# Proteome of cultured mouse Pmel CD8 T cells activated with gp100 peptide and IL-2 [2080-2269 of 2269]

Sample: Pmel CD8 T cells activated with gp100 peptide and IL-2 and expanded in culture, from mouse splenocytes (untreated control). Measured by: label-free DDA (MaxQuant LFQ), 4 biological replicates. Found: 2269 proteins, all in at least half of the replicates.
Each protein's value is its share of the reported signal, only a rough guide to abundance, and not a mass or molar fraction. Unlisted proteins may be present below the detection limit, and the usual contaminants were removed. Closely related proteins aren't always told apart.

rank	symbol	abundance (ppm)
2080	Nipbl	22
2081	Abcb7	22
2082	Ngdn	22
2083	Pstpip1	22
2084	Baz1a	22
2085	Chmp1a	21
2086	Fanci	21
2087	Paxbp1	21
2088	Mrps34	21
2089	Akap13	21
2090	Cdc16	21
2091	Elp2	21
2092	Fdx1	21
2093	Nucks1	21
2094	Wdr75	21
2095	Epb41l2	21
2096	Cblb	21
2097	Psd4	21
2098	Tars2	21
2099	Plcg2	21
2100	Atrx	20
2101	Hip1r	20
2102	Ylpm1	20
2103	Sp110	20
2104	Prune1	20
2105	Osbp	20
2106	Sdhaf2	20
2107	Ltn1	20
2108	Nsd3	20
2109	Plod2	20
2110	Arih2	19
2111	Dennd2d	19
2112	Vcpip1	19
2113	Arid1a	19
2114	Rnaseh2b	19
2115	Nelfb	19
2116	Abcf3	19
2117	Mesd	19
2118	Ablim1	19
2119	Utp25	19
2120	Cdk5	19
2121	Mia2	19
2122	Pes1	18
2123	Fxyd5	18
2124	Rbm22	18
2125	Usp48	18
2126	Ermp1	18
2127	Nt5c3b	18
2128	Mon2	18
2129	Chmp7	18
2130	Dhx29	18
2131	Rbbp6	18
2132	Emc2	18
2133	Utp3	18
2134	Abcb6	18
2135	Ap3m1	18
2136	Rhot1	18
2137	Mia3	17
2138	Srsf4	17
2139	Helz2	17
2140	Bpnt1	17
2141	Tmem30a	17
2142	Scfd2	17
2143	Taf9	17
2144	Arih1	17
2145	Prpf38b	17
2146	Jak1	17
2147	Nxn	17
2148	Hectd3	17
2149	Mecr	17
2150	Rbm28	17
2151	Stat2	17
2152	Nck1	16
2153	Ints9	16
2154	Swap70	16
2155	Cmss1	16
2156	Celf1	16
2157	Tecpr1	16
2158	Khnyn	16
2159	Cd2ap	16
2160	Zdhhc20	16
2161	Efl1	16
2162	Parp14	16
2163	Ints10	16
2164	Thada	16
2165	Snx27	16
2166	Lsm1	16
2167	Cdk17	16
2168	Nob1	16
2169	Apobec3	16
2170	Cdk9	16
2171	Ecd	16
2172	Kit	15
2173	Rnf40	15
2174	Sla2	15
2175	Fyn/Lyn/Hck/…	15
2176	Atg4a	15
2177	Cdipt	15
2178	Rabgap1	15
2179	Snap23	15
2180	Tbce	15
2181	Tapbpl	14
2182	Pi4ka	14
2183	Mrpl44	14
2184	Kifc1	14
2185	Ddx56	14
2186	Dpm1	14
2187	Brox	14
2188	Ncln	14
2189	Osgep	14
2190	Chd1l	13
2191	Ttf1	13
2192	Trim33	13
2193	Cntrl	13
2194	Vps26a	13
2195	Armc8	13
2196	Osbpl3	13
2197	Ess2	13
2198	Naa30	13
2199	Ube2o	13
2200	Myo1f/Myo1e	12
2201	Lmna	12
2202	Sun1	12
2203	Gmppa	12
2204	Pcif1	12
2205	Ehd4	12
2206	Htt	12
2207	Mzt2	12
2208	Eya3	12
2209	Pxn	12
2210	Slk	12
2211	Dhcr24	12
2212	Tmem214	11
2213	Emc3	11
2214	Tnpo2	11
2215	Pclaf	11
2216	Washc2	11
2217	Rbm12b2/Rbm12b1	11
2218	Ykt6	11
2219	Kdm1a	11
2220	Fxr2	11
2221	Ptpmt1	10
2222	Nol9	10
2223	Ndufs2	10
2224	Inpp5b	10
2225	Otud4	10
2226	Exoc4	10
2227	Wdr82	10
2228	Ascc3	10
2229	Poglut2	9.7
2230	Sbno1	9.6
2231	Supt6h	9.6
2232	Psme4	9.3
2233	Itch	9.1
2234	Marcks	9
2235	Plcl2	8.9
2236	Tkfc	8.8
2237	Egln1/Egln3	8.7
2238	Ptpn23	8.7
2239	Nhlrc2	8.6
2240	Kif18b	8.5
2241	Suox	8.4
2242	Tssc4	8.1
2243	Man1a1	8
2244	Rad54l2	7.9
2245	Ccnc	7.9
2246	Cog7	7.8
2247	Ep300	7.8
2248	Rasa2	7.6
2249	Arhgap18	7.6
2250	Pex19	7.5
2251	Dip2b	7.5
2252	Kcmf1	7.4
2253	Cpt2	7.3
2254	Ctu2	7.2
2255	Sipa1l1	7.2
2256	Kif20a	7.1
2257	Atad2	6.6
2258	Heatr5b	6.4
2259	Xrn1	5.8
2260	Znf830	5.7
2261	Ddx52	5.5
2262	Ppp1r12c	5.1
2263	Npepl1	4.3
2264	Nr3c1	4.2
2265	Prkaa1	4.2
2266	Pak1ip1	3.3
2267	Cdkn1a	3
2268	Kdm3a	1.8
2269	Rnf5	1.7